## CHLRE_10g440050v5 – NAD-dependent epimerase/dehydratase domain-containing protein, Chlamydomonas reinhardtii

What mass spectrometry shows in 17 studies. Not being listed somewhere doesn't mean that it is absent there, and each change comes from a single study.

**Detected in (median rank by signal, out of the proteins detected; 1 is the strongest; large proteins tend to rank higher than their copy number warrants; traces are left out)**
cultured cells: #430 of 2600 (12 studies, middle half 320 to 540)

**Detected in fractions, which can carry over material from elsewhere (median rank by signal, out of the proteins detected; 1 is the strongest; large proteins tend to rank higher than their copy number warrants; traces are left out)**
cultured cells, nucleus: #39 of 460 (1 study)
cultured cells, membranes: #140 of 1800 (1 study)
cultured cells, thylakoids: #200 of 2200 (1 study)

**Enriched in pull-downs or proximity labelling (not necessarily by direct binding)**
HA-tagged uS3 pull-down (chloramphenicol) vs wild-type untagged control pull-down — anti-HA pull-downs from Chlamydomonas reinhardtii cells — 40x (n=3)
uL5c-HA pull-down vs untagged control, both at 25 °C — anti-HA pull-downs of plastid ribosomes (uL5c-HA) from Chlamydomonas reinhardtii CC-1690 cells vs anti-HA pull-downs from Chlamydomonas reinhardtii CC-1690 cells without HA-tagged protein — 24x (n=3)
uL5c-HA pull-down vs untagged control, both after 15 min at 40 °C — anti-HA pull-downs of plastid ribosomes (uL5c-HA) from Chlamydomonas reinhardtii CC-1690 cells vs anti-HA pull-downs from Chlamydomonas reinhardtii CC-1690 cells without HA-tagged protein — 11x (n=3)
uL5c-HA pull-down vs untagged control, both after 180 min at 40 °C — anti-HA pull-downs of plastid ribosomes (uL5c-HA) from Chlamydomonas reinhardtii CC-1690 cells vs anti-HA pull-downs from Chlamydomonas reinhardtii CC-1690 cells without HA-tagged protein — 72x (n=3)